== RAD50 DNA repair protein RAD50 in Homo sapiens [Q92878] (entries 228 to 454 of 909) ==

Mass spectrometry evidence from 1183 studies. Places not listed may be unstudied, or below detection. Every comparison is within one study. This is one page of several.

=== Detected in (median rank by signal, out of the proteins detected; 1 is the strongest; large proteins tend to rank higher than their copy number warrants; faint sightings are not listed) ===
  naive T cells; rank 980 of 5400 (1 study)
  HEL92.1.7 cells; rank 1000 of 5800 (1 study)
  AC16 cells (Homo sapiens with Severe acute respiratory syndrome coronavirus 2); rank 890 of 4400 (1 study)
  melanoma; rank 1200 of 7300 (3 studies, 620 to 1900)
  PSN1 cells; rank 1300 of 8900 (1 study)
  urothelial tumoroids; rank 840 of 3800 (1 study)
  SaOS-2 cells; rank 1100 of 7000 (1 study)
  patient-derived tumoroids; rank 1100 of 6600 (1 study)
  A549 cells (Homo sapiens with Severe acute respiratory syndrome coronavirus 2); rank 870 of 4100 (4 studies, 340 to 2100)
  Panc 10.05 cells; rank 1000 of 5500 (1 study)
  MDA-MB-435 cells; rank 620 of 2000 (1 study)
  ovarian carcinoma; rank 910 of 4400 (1 study)
  MRC-5 cells; rank 950 of 4700 (2 studies, 620 to 1300)
  low-grade serous ovarian cancer cells; rank 810 of 3400 (1 study)
  451Lu cells; rank 880 of 4000 (1 study)
  HEK293 cells; rank 1100 of 5700 (50 studies, middle half 770 to 1500)
  BT-20 cells; rank 1100 of 6000 (2 studies, 170 to 2000)
  Burkitt lymphoma tumor; rank 970 of 4900 (1 study)
  RMG-1 cells; rank 710 of 2500 (1 study)
  Flp-In 293 cells; rank 1200 of 7700 (1 study)
  A673 cells; rank 1100 of 5900 (2 studies, 490 to 1700)
  kidney tubulointerstitium; rank 1200 of 6800 (1 study)
  AsPC-1 cells; rank 900 of 4000 (3 studies, 820 to 970)
  hTERT RPE-1 cells; rank 1200 of 7100 (3 studies, 300 to 2100)
  iPSC-derived microglia; rank 1200 of 6500 (3 studies, 520 to 1500)
  T24 cells; rank 940 of 4400 (4 studies, 340 to 1400)
  THP-1 cells (Homo sapiens with Semliki Forest virus); rank 1000 of 4900 (1 study)
  lentoid bodies; rank 1300 of 8700 (1 study)
  DKFZ-BT66 cells; rank 1100 of 5700 (1 study)
  NCI-H660 cells; rank 1400 of 9500 (1 study)
  1321N1 cells; rank 1500 of 11000 (1 study)
  NCI-H292 cells; rank 650 of 2000 (1 study)
  embryonic stem cells; rank 1200 of 7100 (6 studies, 360 to 2400)
  bone marrow leukemic blasts; rank 680 of 2200 (1 study)
  enteroids; rank 1200 of 6300 (1 study)
  SET-2 cells; rank 1100 of 5900 (1 study)
  leukemic stem/progenitor cells; rank 1300 of 7800 (1 study)
  LM3 cells; rank 1100 of 5300 (1 study)
  brain organoids (Homo sapiens with Oropouche virus); rank 1100 of 5200 (1 study)
  Capan-2 cells; rank 720 of 2400 (3 studies, 620 to 810)
  LP-1 cells; rank 1300 of 8100 (1 study)
  WM239A cells; rank 1200 of 7200 (1 study)
  OVCAR-3 cells; rank 1400 of 8700 (2 studies, 1000 to 1700)
  Huh1 cells; rank 1100 of 5900 (2 studies, 510 to 1800)
  PANC-1 and stellate cell co-culture; rank 690 of 2200 (1 study)
  MM6 cells; rank 1100 of 5900 (1 study)
  92-1 cells; rank 810 of 2900 (1 study)
  kidney cortex; rank 1200 of 6200 (1 study)
  Merkel cell carcinoma xenograft tumor (Homo sapiens with Mus musculus); rank 1500 of 11000 (1 study)
  H4 neuroglioma cells; rank 880 of 3500 (1 study)
  HaCaT cells; rank 950 of 3900 (7 studies, 150 to 1500)
  bone marrow stromal stem cells; rank 920 of 3700 (1 study)
  NCI-H23 cells; rank 1100 of 5400 (2 studies, 950 to 1300)
  iPSC-derived podocytes; rank 880 of 3400 (1 study)
  K562 cells; rank 1200 of 5900 (24 studies, middle half 690 to 1400)
  MDA-MB-231-LM2 cells; rank 1100 of 5600 (1 study)
  BEAS-2B cells; rank 1000 of 4400 (2 studies, 480 to 1600)
  Mono-Mac-6 cells; rank 1200 of 6000 (1 study)
  ACH-3P cells; rank 790 of 2600 (1 study)
  HEK293T cells; rank 1100 of 5300 (45 studies, middle half 690 to 1400)
  bone marrow plasma cells; rank 980 of 3900 (1 study)
  BT-474 cells; rank 1200 of 5800 (4 studies, 450 to 1900)
  liver sinusoidal endothelial cells; rank 1300 of 6800 (1 study)
  HUVEC-CS cells; rank 1200 of 5900 (1 study)
  MDA-MB-231 cells; rank 1100 of 4700 (33 studies, middle half 450 to 1700)
  CD3+ T cells; rank 890 of 3100 (1 study)
  conventional CD4+ T cells; rank 880 of 3000 (1 study)
  C1R cells; rank 760 of 2200 (1 study)
  trophectoderm-like cells; rank 1500 of 8600 (1 study)
  chronic lymphocytic leukemia cells; rank 1000 of 3800 (3 studies, 610 to 1100)
  hepatic progenitor cells; rank 940 of 3400 (1 study)
  breast; rank 1100 of 4200 (4 studies, 440 to 2100)
  U-87 MG cells; rank 1400 of 7400 (3 studies, 1000 to 2600)
  SK-BR-3 cells; rank 1200 of 5600 (3 studies, 1000 to 2000)
  articular chondrocytes; rank 1400 of 7200 (1 study)
  Calu-3 cells; rank 1400 of 7400 (2 studies, 420 to 2400)
  proximal tubular epithelial cells; rank 1300 of 6400 (1 study)
  MCF-7 cells; rank 1100 of 4600 (30 studies, middle half 880 to 1900)
  medulloblastoma; rank 1400 of 7700 (2 studies, 1100 to 1800)
  MO3.13 cells; rank 680 of 1700 (2 studies, 420 to 940)
  HEK293T cells (Homo sapiens with Human immunodeficiency virus 2); rank 470 of 820 (1 study)
  U2OS cells; rank 1200 of 5000 (19 studies, middle half 880 to 2100)
  SEM cells; rank 1500 of 8100 (1 study)
  induced pluripotent stem cells; rank 1400 of 7300 (18 studies, middle half 890 to 1900)
  OE33 cells; rank 1100 of 4600 (2 studies, 970 to 1300)
  HEK293 Flp-In cells; rank 1500 of 8400 (1 study)
  pancreatic tumor; rank 1500 of 7600 (3 studies, 930 to 1900)
  SK-MEL-28 cells; rank 1400 of 7000 (2 studies, 730 to 2100)
  intrahepatic cholangiocarcinoma cell lines; rank 870 of 2700 (1 study)
  QBI-293 cells; rank 1400 of 7000 (1 study)
  neural stem cell spheroids; rank 870 of 2600 (1 study)
  metastatic pancreatic ductal adenocarcinoma tumor; rank 1400 of 7000 (1 study)
  BJ-5ta cells; rank 1400 of 6400 (1 study)
  HBEC3-KT cells; rank 1200 of 4600 (1 study)
  induced regulatory T cells; rank 1000 of 3500 (1 study)
  MM.1S cells; rank 1300 of 5600 (8 studies, middle half 590 to 1400)
  MV4-11 cells; rank 1400 of 6700 (5 studies, 580 to 1900)
  prefrontal cortex; rank 1600 of 8500 (1 study)
  neural progenitor cells; rank 1400 of 6500 (4 studies, 950 to 2300)
  hCMEC/D3 cells; rank 1300 of 5500 (2 studies, 760 to 1800)
  HCT-15 cells; rank 1300 of 5400 (1 study)
  thyroid; rank 790 of 2000 (2 studies, 130 to 1500)
  OVSAHO cells; rank 1200 of 5000 (1 study)
  pancreatic tumor epithelium; rank 990 of 3200 (1 study)
  umbilical cord blood; rank 820 of 2200 (1 study)
  MCF10A cells; rank 1200 of 4500 (10 studies, middle half 910 to 1400)
  stem cell-derived cardiomyocyte aggregates; rank 1100 of 4000 (1 study)
  MFM223 and MDA-MB-231 cells; rank 1500 of 6900 (1 study)
  T47D cells; rank 1200 of 4300 (8 studies, middle half 500 to 1300)
  RPTEC/TERT1 cells; rank 1000 of 3300 (2 studies, 820 to 1200)
  BT40 cells; rank 1200 of 4600 (1 study)
  LS180 cells; rank 1900 of 11000 (1 study)
  N/TERT keratinocytes; rank 1200 of 4700 (1 study)
  hESC-derived organoids; rank 1500 of 7200 (1 study)
  SiHa cells (Homo sapiens with Human papillomavirus type 16); rank 1100 of 3900 (1 study)
  hepatic stellate cells; rank 1400 of 6400 (1 study)
  LNCaP cells; rank 1400 of 6100 (6 studies, 350 to 2200)
  RH36 cells; rank 1200 of 4300 (1 study)
  U251 cells; rank 1300 of 5400 (3 studies, 940 to 1700)
  A375 cells; rank 1400 of 6000 (13 studies, middle half 900 to 1700)
  tumor pericytes; rank 1300 of 5600 (1 study)
  exocrine pancreas; rank 1400 of 5800 (2 studies, 790 to 1900)
  regulatory T cells; rank 1000 of 3100 (1 study)
  KG-1 cells; rank 1400 of 6000 (1 study)
  U937 cells; rank 1400 of 5800 (5 studies, 150 to 1800)
  pelvis; rank 1300 of 5400 (1 study)
  WaGa cells (Homo sapiens with Merkel cell polyomavirus); rank 1200 of 4200 (1 study)
  HepAD38 cells; rank 1200 of 4400 (1 study)
  breast tumor; rank 1200 of 4100 (7 studies, 530 to 1900)
  NBL-S cells; rank 1100 of 3900 (1 study)
  fibroblasts; rank 1500 of 6800 (5 studies, 300 to 2800)
  keratinocytes; rank 1200 of 4200 (4 studies, 960 to 2300)
  placental villi; rank 1100 of 3200 (1 study)
  THP-1 cells; rank 1200 of 4400 (19 studies, middle half 920 to 1500)
  Hs 766T cells; rank 910 of 2400 (2 studies, 910 to 920)
  ventricular zone; rank 950 of 2600 (1 study)
  HL-60 cells; rank 1400 of 5500 (4 studies, 770 to 2100)
  SK-OV-3 cells; rank 1200 of 4400 (4 studies, 900 to 1600)
  honeycomb cyst airway; rank 1100 of 3500 (1 study)
  DAOY cells; rank 1500 of 5900 (2 studies, 860 to 2100)
  A431/CCKBR cells; rank 1100 of 3500 (1 study)
  OPM-2 cells; rank 1700 of 8100 (1 study)
  A2780 cells; rank 1600 of 7300 (3 studies, 1600 to 2100)
  HPB-ALL cells; rank 1100 of 3200 (1 study)
  endothelial cells; rank 1300 of 4300 (1 study)
  HFF-1 cells (Homo sapiens with Human betaherpesvirus 5); rank 1400 of 5100 (1 study)
  SK-N-SH cells; rank 1100 of 3300 (1 study)
  T cells; rank 1200 of 3900 (6 studies, 800 to 1400)
  OV81.2 cells; rank 1600 of 7200 (1 study)
  RKO cells; rank 1500 of 6500 (6 studies, 290 to 2300)
  CuFi-5 cells; rank 1200 of 3700 (1 study)
  monocytes; rank 1000 of 3000 (3 studies, 970 to 1500)
  trophoblast stem cells; rank 1400 of 5200 (2 studies, 730 to 2000)
  A549 cells (Homo sapiens with Human adenovirus C serotype 5); rank 1400 of 5600 (1 study)
  monocytes (Homo sapiens with Zika virus); rank 1000 of 2800 (1 study)
  SK-N-SH cells (Homo sapiens with Japanese encephalitis virus); rank 1100 of 3200 (1 study)
  RT-112 cells; rank 980 of 2600 (2 studies, 340 to 1600)
  HPAC cells; rank 1200 of 4100 (2 studies, 1200 to 1300)
  pancreas; rank 1500 of 6200 (3 studies, 920 to 1700)
  imBMEP-A cells; rank 1100 of 3500 (1 study)
  metastatic tumor; rank 880 of 2100 (1 study)
  SUIT-2 cells; rank 930 of 2300 (2 studies, 670 to 1200)
  PEO1 cells; rank 1500 of 6300 (1 study)
  KM12 cells; rank 1400 of 5500 (2 studies, 1300 to 1600)
  activated CD4+ T cells; rank 1100 of 3400 (1 study)
  colorectal cancer organoids; rank 1500 of 6200 (3 studies, 250 to 1500)
  LX-2 cells; rank 1700 of 7300 (2 studies, 1500 to 1800)
  SKOV3-IP1 cells; rank 1600 of 6300 (1 study)
  CD4+ T cells; rank 1400 of 5200 (4 studies, 1000 to 2400)
  WPMY-1 cells; rank 1100 of 3100 (1 study)
  iPSC-derived myoblasts; rank 1500 of 5700 (1 study)
  SGBS preadipocytes; rank 1000 of 2600 (1 study)
  hepatocyte-like cells; rank 1100 of 3300 (1 study)
  OVCAR-8 cells; rank 1600 of 6300 (2 studies, 600 to 2500)
  heart left ventricle; rank 1500 of 5500 (3 studies, 1400 to 2900)
  PeTa cells; rank 1200 of 3700 (1 study)
  A1847 cells; rank 1300 of 4400 (1 study)
  OCI-AML3 cells; rank 1400 of 5100 (2 studies, 650 to 2200)
  placental villi (Homo sapiens with Zika virus); rank 1100 of 3200 (1 study)
  soleus muscle; rank 1400 of 4700 (2 studies, 1200 to 1600)
  MNT-1 cells; rank 1500 of 5800 (2 studies, 850 to 2200)
  AMO-1 cells; rank 1300 of 3900 (2 studies, 500 to 2000)
  medulloblastoma tumor; rank 1800 of 8300 (1 study)
  differentiated neurons; rank 1100 of 3200 (1 study)
  nasal epithelium ALI culture; rank 1300 of 4300 (1 study)
  nasal epithelium ALI culture (Homo sapiens with Severe acute respiratory syndrome coronavirus 2); rank 1300 of 4300 (1 study)
  vertebra bone marrow; rank 1500 of 5400 (1 study)
  CD8+ CAR-T cells; rank 1600 of 6400 (1 study)
  Huh7 cells; rank 1700 of 7300 (10 studies, middle half 1300 to 2300)
  SK-MEL-239 cells; rank 1400 of 4700 (1 study)
  blood; rank 1200 of 3400 (1 study)
  NCI-H1975 cells; rank 1500 of 5500 (2 studies, 1200 to 1800)
  PL45 cells; rank 1000 of 2500 (1 study)
  OCI cells; rank 1100 of 2900 (1 study)
  vertebra; rank 1600 of 5700 (1 study)
  skeletal muscle fibers; rank 1000 of 2400 (1 study)
  bronchoalveolar lavage fluid; rank 1400 of 4600 (1 study)
  bone marrow; rank 1300 of 3800 (2 studies, 1100 to 1500)
  AML cells; rank 1600 of 5800 (4 studies, 510 to 2300)
  astrocytes; rank 1300 of 4000 (3 studies, 680 to 2300)
  ERα-CALUX cells; rank 1400 of 4700 (1 study)
  HAP1 cells; rank 1800 of 7100 (11 studies, middle half 750 to 2000)
  QH cells; rank 1300 of 3500 (1 study)
  MOLM-13 cells; rank 1600 of 5800 (3 studies, 740 to 1900)
  endometrium; rank 1300 of 4000 (1 study)
  NCI-H838 cells; rank 1200 of 3100 (1 study)
  breast cell lines; rank 1000 of 2300 (1 study)
  H1299 cells; rank 1800 of 7300 (3 studies, 1300 to 2800)
  epidermis; rank 1000 of 2400 (2 studies, 810 to 1300)
  CaOV3 cells; rank 1500 of 5000 (1 study)
  BLM cells; rank 1900 of 7700 (1 study)
  A431 cells; rank 1900 of 7900 (3 studies, 980 to 2300)
  exocrine pancreas parenchyma; rank 1600 of 5900 (1 study)
  glioma stem cells; rank 1800 of 7000 (3 studies, 1800 to 2600)
  cholangiocytes; rank 1800 of 7500 (1 study)
  colorectal tumor; rank 1500 of 5100 (4 studies, 1300 to 2500)
  P12-ICHIKAWA cells; rank 1200 of 3300 (1 study)
  iPSC-derived cardiomyocytes; rank 1700 of 6100 (6 studies, 1000 to 3200)
  low-density neutrophils; rank 1200 of 3200 (1 study)
  SK-N-SH cells (Homo sapiens with West Nile virus); rank 1200 of 3200 (1 study)
  SCC13 cells; rank 1400 of 4400 (1 study)
  MelJuSo cells; rank 1500 of 5000 (2 studies, 1400 to 1700)
  prostate; rank 1500 of 4700 (2 studies, 1400 to 1600)
  NCI-H2030 cells; rank 1700 of 6500 (2 studies, 1700 to 1800)
  intestinal epithelial cell monolayers; rank 1600 of 5500 (1 study)
  H4 cells; rank 1500 of 5100 (1 study)
  SW480 cells; rank 1800 of 6700 (8 studies, middle half 1600 to 2000)